A0A0R0K263 Uncharacterized protein in Glycine max

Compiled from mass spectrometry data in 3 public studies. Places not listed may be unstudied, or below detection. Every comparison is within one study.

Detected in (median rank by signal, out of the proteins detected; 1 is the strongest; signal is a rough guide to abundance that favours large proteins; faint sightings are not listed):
alternative protein food [rank 640 of 4300 (1 study)]
leaf [rank 2200 of 7200 (1 study)]
seed [rank 1700 of 3500 (1 study)]